## Hsp90β-knockout HEK293T cells after one day at 39 °C compared with 37 °C (rows 1–238 of 476)

HEK293T cells lacking Hsp90β, the constitutive cytosolic Hsp90 isoform, were grown for one day at 39 °C and compared with the same knockout cells at 37 °C. HSP90AB1 was disrupted by CRISPR/Cas9, which leaves the heat-inducible Hsp90α as the remaining cytosolic Hsp90.

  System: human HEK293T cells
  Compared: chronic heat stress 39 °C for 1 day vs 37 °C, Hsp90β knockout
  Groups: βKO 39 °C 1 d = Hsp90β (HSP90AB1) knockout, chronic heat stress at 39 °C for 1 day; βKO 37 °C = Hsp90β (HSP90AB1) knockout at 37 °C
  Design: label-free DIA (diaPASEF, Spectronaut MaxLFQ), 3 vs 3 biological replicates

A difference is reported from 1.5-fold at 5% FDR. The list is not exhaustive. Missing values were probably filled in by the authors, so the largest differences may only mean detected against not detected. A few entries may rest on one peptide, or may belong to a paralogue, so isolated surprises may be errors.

Of 7943 proteins tested, 128 were higher and 348 lower in “βKO 39 °C 1 d” than in “βKO 37 °C”.

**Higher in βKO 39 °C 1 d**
Gene,Protein,Factor,Replicates agreeing
CDO1,Cysteine dioxygenase type 1,9.4×,3/3
CACNB2,Voltage-dependent L-type calcium channel subunit beta-2,7.6×,3/3
KREMEN1,Kremen protein 1,6.5×,3/3
EPN2,Epsin-2,6.5×,3/3
SLC2A3/SLC2A14,"Solute carrier family 2, facilitated glucose transporter member 3",5.6×,3/3
HIDE1,Protein HIDE1,4×,3/3
CDKN1A,Cyclin-dependent kinase inhibitor 1,3.7×,3/3
PEX11A,Peroxisomal membrane protein 11A,3.4×,3/3
GUCY1A2,Guanylate cyclase soluble subunit alpha-2,3.4×,3/3
FILIP1L,Filamin A-interacting protein 1-like,3.3×,3/3
P4HA1,Prolyl 4-hydroxylase subunit alpha-1,2.7×,3/3
CFDP1,Craniofacial development protein 1,2.6×,3/3
ARF5,ADP-ribosylation factor 5,2.5×,3/3
CD70,CD70 antigen,2.5×,3/3
DUSP14,Dual specificity protein phosphatase 14,2.5×,3/3
RBM23,Probable RNA-binding protein 23,2.4×,3/3
CA5B,"Carbonic anhydrase 5B, mitochondrial",2.4×,3/3
TMSB4X,Thymosin beta-4,2.4×,3/3
PLAGL1,Zinc finger protein PLAGL1,2.3×,3/3
SERPINI1,Neuroserpin,2.3×,3/3
ALDOC,Fructose-bisphosphate aldolase C,2.3×,3/3
SAT2,Thialysine N-epsilon-acetyltransferase,2.3×,3/3
SLC2A1,"Solute carrier family 2, facilitated glucose transporter member 1",2.3×,3/3
CLK4,Dual specificity protein kinase CLK4,2.2×,3/3
PLAG1,Zinc finger protein PLAG1,2.2×,3/3
ICAM5,Intercellular adhesion molecule 5,2.2×,3/3
ACTA2,"Actin, aortic smooth muscle",2.2×,3/3
DEPDC1,DEP domain-containing protein 1A,2.1×,3/3
ACOT2,"Acyl-coenzyme A thioesterase 2, mitochondrial",2.1×,3/3
TXNIP,Thioredoxin-interacting protein,2.1×,3/3
EIF4A2,Eukaryotic initiation factor 4A-II,2.1×,3/3
GGT3P/GGT1,Putative glutathione hydrolase 3 proenzyme,2.1×,3/3
PLOD2,"Procollagen-lysine,2-oxoglutarate 5-dioxygenase 2",2.1×,3/3
H1-0,Histone H1.0,2×,3/3
CCDC117,Coiled-coil domain-containing protein 117,2×,3/3
GLT8D1,Glycosyltransferase 8 domain-containing protein 1,2×,3/3
LGALS1,Galectin-1,2×,3/3
FAM200C,Protein FAM200C,2×,3/3
GEMIN2,Gem-associated protein 2,1.9×,3/3
DNAJC3,DnaJ homolog subfamily C member 3,1.9×,3/3
ZNF503,Zinc finger protein 503,1.9×,3/3
ADAMTS1,A disintegrin and metalloproteinase with thrombospondin motifs 1,1.9×,3/3
PBXIP1,Pre-B-cell leukemia transcription factor-interacting protein 1,1.9×,3/3
BLOC1S6,Biogenesis of lysosome-related organelles complex 1 subunit 6,1.9×,3/3
DNAJB4,DnaJ homolog subfamily B member 4,1.9×,3/3
HDAC5,Histone deacetylase 5,1.9×,3/3
CD46,Membrane cofactor protein,1.9×,3/3
MAGED4,Melanoma-associated antigen D4,1.9×,3/3
SELENOM,Selenoprotein M,1.9×,3/3
DAAM1,Disheveled-associated activator of morphogenesis 1,1.9×,3/3
ZMAT3,Zinc finger matrin-type protein 3,1.8×,3/3
CRYL1,Lambda-crystallin homolog,1.8×,3/3
C16orf86,Uncharacterized protein C16orf86,1.8×,3/3
TNFRSF10B,Tumor necrosis factor receptor superfamily member 10B,1.8×,3/3
ARL10,ADP-ribosylation factor-like protein 10,1.8×,3/3
CLU,Clusterin,1.8×,3/3
PAM,Peptidyl-glycine alpha-amidating monooxygenase,1.8×,3/3
FTL,Ferritin light chain,1.8×,3/3
GLI2,Zinc finger protein GLI2,1.8×,3/3
PCIF1,mRNA (2'-O-methyladenosine-N(6)-)-methyltransferase,1.8×,3/3
SNCG,Gamma-synuclein,1.8×,3/3
EML2,Echinoderm microtubule-associated protein-like 2,1.8×,3/3
FOXC1,Forkhead box protein C1,1.8×,3/3
ULBP2,UL16-binding protein 2,1.7×,3/3
BTN2A1,Butyrophilin subfamily 2 member A1,1.7×,3/3
POFUT2,GDP-fucose protein O-fucosyltransferase 2,1.7×,3/3
NFYB,Nuclear transcription factor Y subunit beta,1.7×,3/3
LMAN2L,VIP36-like protein,1.7×,3/3
ENO2,Gamma-enolase,1.7×,3/3
NMRK1,Nicotinamide riboside kinase 1,1.7×,3/3
PRKG1,cGMP-dependent protein kinase 1,1.7×,3/3
SELENOH,Selenoprotein H,1.7×,3/3
TIMM10,Mitochondrial import inner membrane translocase subunit Tim10,1.7×,3/3
LIMCH1,LIM and calponin homology domains-containing protein 1,1.7×,3/3
KDM5B,Lysine-specific demethylase 5B,1.7×,3/3
TBX3,T-box transcription factor TBX3,1.7×,3/3
NMNAT1,Nicotinamide/nicotinic acid mononucleotide adenylyltransferase 1,1.7×,3/3
FUT8,"Alpha-(1,6)-fucosyltransferase",1.7×,3/3
HMGCL,"Hydroxymethylglutaryl-CoA lyase, mitochondrial",1.7×,3/3
DRAM2,DNA damage-regulated autophagy modulator protein 2,1.7×,3/3
HSP90AA1,Heat shock protein HSP 90-alpha,1.7×,3/3
RRM2B,Ribonucleoside-diphosphate reductase subunit M2 B,1.7×,3/3
TPX2,Targeting protein for Xklp2,1.7×,3/3
KHNYN,Protein KHNYN,1.7×,3/3
FUNDC1,FUN14 domain-containing protein 1,1.7×,3/3
FXYD6,FXYD domain-containing ion transport regulator 6,1.6×,3/3
MSL3,MSL complex subunit 3,1.6×,3/3
SNRNP48,U11/U12 small nuclear ribonucleoprotein 48 kDa protein,1.6×,3/3
SGO1,Shugoshin 1,1.6×,3/3
KHDRBS2,"KH domain-containing, RNA-binding, signal transduction-associated protein 2",1.6×,3/3
JUN,Transcription factor Jun,1.6×,3/3
SGO2,Shugoshin 2,1.6×,3/3
TMT1A,Thiol S-methyltransferase TMT1A,1.6×,3/3
STX6,Syntaxin-6,1.6×,3/3
SELENOF,Selenoprotein F,1.6×,3/3
FMN2,Formin-2,1.6×,3/3
ARF4,ADP-ribosylation factor 4,1.6×,3/3
SLC25A36,Solute carrier family 25 member 36,1.6×,3/3
CRIP2,Cysteine-rich protein 2,1.6×,3/3
ACYP1,Acylphosphatase-1,1.6×,3/3
PRPH,Peripherin,1.6×,3/3
TRIQK,Triple QxxK/R motif-containing protein,1.6×,3/3
PGK1,Phosphoglycerate kinase 1,1.6×,3/3
KAT14,Cysteine-rich protein 2-binding protein,1.6×,3/3
CALU,Calumenin,1.6×,3/3
CHKB,Choline/ethanolamine kinase,1.6×,3/3
SLC12A4,Solute carrier family 12 member 4,1.6×,3/3
GPX4,Phospholipid hydroperoxide glutathione peroxidase GPX4,1.6×,3/3
FAM169A,Soluble lamin-associated protein of 75 kDa,1.6×,3/3
GPX1,Glutathione peroxidase 1,1.5×,3/3
HDGFL3,Hepatoma-derived growth factor-related protein 3,1.5×,3/3
KDM3A,Lysine-specific demethylase 3A,1.5×,3/3
SUN2,SUN domain-containing protein 2,1.5×,3/3
GBE1,"1,4-alpha-glucan-branching enzyme",1.5×,3/3
RSRC2,Arginine/serine-rich coiled-coil protein 2,1.5×,3/3
CBX8,Chromobox protein homolog 8,1.5×,3/3
ARID4B,AT-rich interactive domain-containing protein 4B,1.5×,3/3
HOXA10,Homeobox protein Hox-A10,1.5×,3/3
NUSAP1,Nucleolar and spindle-associated protein 1,1.5×,3/3

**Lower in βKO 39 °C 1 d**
Symbol,Description,Factor,Replicates agreeing
FAR2,Fatty acyl-CoA reductase 2,7.1×,3/3
BCL2L12,Bcl-2-like protein 12,6.4×,3/3
VHL,von Hippel-Lindau disease tumor suppressor,4.8×,3/3
ENDOG,"Endonuclease G, mitochondrial",4.6×,3/3
CYBA,Cytochrome b-245 light chain,4.3×,3/3
TUBA4A,Tubulin alpha-4A chain,4.3×,3/3
MID1IP1,Mid1-interacting protein 1,3.8×,3/3
EEF2KMT,Protein-lysine N-methyltransferase EEF2KMT,3.8×,3/3
SPRTN,DNA-dependent metalloprotease SPRTN,3.7×,3/3
THAP4,Peroxynitrite isomerase THAP4,3.6×,3/3
TYMS,Thymidylate synthase,3.5×,3/3
NOA1,Nitric oxide-associated protein 1,3.5×,3/3
DDX28,Probable ATP-dependent RNA helicase DDX28,3.4×,3/3
RBM3,RNA-binding protein 3,3.3×,3/3
DHFR,Dihydrofolate reductase,3.3×,3/3
UBE2T,Ubiquitin-conjugating enzyme E2 T,3.1×,3/3
SETD9,SET domain-containing protein 9,3.1×,3/3
CCDC18,Coiled-coil domain-containing protein 18,3.1×,3/3
RADX,RPA-related protein RADX,3.1×,3/3
FANCA,Fanconi anemia group A protein,3×,3/3
ERAL1,"GTPase Era, mitochondrial",3×,3/3
FBXO17,F-box only protein 17,2.9×,3/3
MTERF3,"Transcription termination factor 3, mitochondrial",2.9×,3/3
METTL2B,tRNA N(3)-cytidine methyltransferase METTL2B,2.8×,3/3
LRRC8E,Volume-regulated anion channel subunit LRRC8E,2.8×,3/3
PDCD2,Programmed cell death protein 2,2.8×,3/3
FAR1,Fatty acyl-CoA reductase 1,2.7×,3/3
LCMT2,tRNA wybutosine-synthesizing protein 4,2.7×,3/3
RLIG1,RNA ligase 1,2.7×,3/3
FPGS,"Folylpolyglutamate synthase, mitochondrial",2.7×,3/3
IFT122,Intraflagellar transport protein 122 homolog,2.6×,3/3
OFD1,Centriole and centriolar satellite protein OFD1,2.6×,3/3
FOXRED2,FAD-dependent oxidoreductase domain-containing protein 2,2.6×,3/3
DPYS,Dihydropyrimidinase,2.6×,3/3
TICRR,Treslin,2.5×,3/3
NMRAL1,NmrA-like family domain-containing protein 1,2.5×,3/3
MYO19,Unconventional myosin-XIX,2.5×,3/3
BRAT1,Integrator complex assembly factor BRAT1,2.5×,3/3
DHRS1,Dehydrogenase/reductase SDR family member 1,2.5×,3/3
SETX,Probable helicase senataxin,2.4×,3/3
APEX2,DNA-(apurinic or apyrimidinic site) endonuclease 2,2.4×,3/3
LY6E,Lymphocyte antigen 6E,2.4×,3/3
TXNDC16,Thioredoxin domain-containing protein 16,2.4×,3/3
CHDH,"Choline dehydrogenase, mitochondrial",2.4×,3/3
WRN,Bifunctional 3'-5' exonuclease/ATP-dependent helicase WRN,2.4×,3/3
DNA2,DNA replication ATP-dependent helicase/nuclease DNA2,2.3×,3/3
ARID4A,AT-rich interactive domain-containing protein 4A,2.3×,3/3
TIMELESS,Protein timeless homolog,2.3×,3/3
NOB1,RNA-binding protein NOB1,2.3×,3/3
GTPBP10,GTP-binding protein 10,2.3×,3/3
AMOT,Angiomotin,2.3×,3/3
TWNK,Twinkle mtDNA helicase,2.2×,3/3
TTC27,Tetratricopeptide repeat protein 27,2.2×,3/3
CASP10,Caspase-10,2.2×,3/3
ANAPC11,Anaphase-promoting complex subunit 11,2.2×,3/3
MMACHC,Cyanocobalamin reductase / alkylcobalamin dealkylase,2.2×,3/3
ARMC6,Armadillo repeat-containing protein 6,2.2×,3/3
LTV1,Protein LTV1 homolog,2.2×,3/3
NADK,NAD kinase,2.2×,3/3
DIPK1B,Divergent protein kinase domain 1B,2.2×,3/3
RPS6KA4,Ribosomal protein S6 kinase alpha-4,2.2×,3/3
RPUSD3,Mitochondrial mRNA pseudouridine synthase RPUSD3,2.2×,3/3
FBXW8,F-box/WD repeat-containing protein 8,2.2×,3/3
ZNHIT2,Zinc finger HIT domain-containing protein 2,2.2×,3/3
HELLS,Lymphoid-specific helicase,2.2×,3/3
ANKRD52,Serine/threonine-protein phosphatase 6 regulatory ankyrin repeat subunit C,2.1×,3/3
BRIP1,Fanconi anemia group J protein,2.1×,3/3
DOLK,Dolichol kinase,2.1×,3/3
TRIM27,Zinc finger protein RFP,2.1×,3/3
PRORP,Mitochondrial ribonuclease P catalytic subunit,2.1×,3/3
TIPIN,TIMELESS-interacting protein,2.1×,3/3
RAD54B,DNA repair and recombination protein RAD54B,2.1×,3/3
HMGCS1,"Hydroxymethylglutaryl-CoA synthase, cytoplasmic",2.1×,3/3
MLF1,Myeloid leukemia factor 1,2.1×,3/3
RAD18,E3 ubiquitin-protein ligase RAD18,2.1×,3/3
HMOX1,Heme oxygenase 1,2.1×,3/3
PTRH1,Peptidyl-tRNA hydrolase,2.1×,3/3
CDC123,Translation initiation factor eIF2 assembly protein,2.1×,3/3
DCAF16,DDB1- and CUL4-associated factor 16,2.1×,3/3
TRIT1,tRNA dimethylallyltransferase,2.1×,3/3
SLC23A2,Solute carrier family 23 member 2,2.1×,3/3
TDG,G/T mismatch-specific thymine DNA glycosylase,2.1×,3/3
CDC45,Cell division control protein 45 homolog,2.1×,3/3
SKA1,SKA complex subunit 1,2.1×,3/3
ACBD6,Acyl-CoA-binding domain-containing protein 6,2.1×,3/3
ENTR1,Endosome-associated-trafficking regulator 1,2.1×,3/3
MAP3K6,Mitogen-activated protein kinase kinase kinase 6,2×,3/3
GTF3A,Transcription factor IIIA,2×,3/3
FHIP1B,FHF complex subunit HOOK-interacting protein 1B,2×,3/3
EARS2,"Nondiscriminating glutamyl-tRNA synthetase EARS2, mitochondrial",2×,3/3
NFKBIL1,NF-kappa-B inhibitor-like protein 1,2×,3/3
EEF1AKMT4,EEF1A lysine methyltransferase 4,2×,3/3
FIGNL1,Fidgetin-like protein 1,2×,3/3
CEP131,Centrosomal protein of 131 kDa,2×,3/3
KLHDC4,Kelch domain-containing protein 4,2×,3/3
MCM8,DNA helicase MCM8,2×,3/3
DESI1,Desumoylating isopeptidase 1,2×,3/3
ARHGEF39,Rho guanine nucleotide exchange factor 39,2×,3/3
RABGGTB,Geranylgeranyl transferase type-2 subunit beta,2×,3/3
TMEM161A,Transmembrane protein 161A,2×,3/3
RGPD8,RANBP2-like and GRIP domain-containing protein 8,2×,3/3
TBC1D7,TBC1 domain family member 7,2×,3/3
FASTKD2,"FAST kinase domain-containing protein 2, mitochondrial",2×,3/3
NFXL1,NF-X1-type zinc finger protein NFXL1,2×,3/3
NAF1,H/ACA ribonucleoprotein complex non-core subunit NAF1,2×,3/3
NSUN6,tRNA (cytosine(72)-C(5))-methyltransferase NSUN6,2×,3/3
YAE1,Protein YAE1 homolog,2×,3/3
R3HDM4,R3H domain-containing protein 4,2×,3/3
GLUL,Glutamine synthetase,2×,3/3
FASTKD3,"FAST kinase domain-containing protein 3, mitochondrial",1.9×,3/3
TFAP4,Transcription factor AP-4,1.9×,3/3
PPP2R1B,Serine/threonine-protein phosphatase 2A 65 kDa regulatory subunit A beta isoform,1.9×,3/3
POGLUT2,Protein O-glucosyltransferase 2,1.9×,3/3
CDCA7L,Cell division cycle-associated 7-like protein,1.9×,3/3
ACTR8,Actin-related protein 8,1.9×,3/3
MTG1,Mitochondrial ribosome-associated GTPase 1,1.9×,3/3
AMD1,S-adenosylmethionine decarboxylase proenzyme,1.9×,3/3
GSTM5,Glutathione S-transferase Mu 5,1.9×,3/3
SLC1A3,Excitatory amino acid transporter 1,1.9×,3/3

Hypoxia-associated proteins rise, including the glucose transporters SLC2A1 and SLC2A3, P4HA1, ALDOC and CA5B, while VHL falls. The cell-cycle inhibitor CDKN1A goes up. The cold-inducible RBM3 and the nucleotide-synthesis enzymes DHFR and TYMS go down.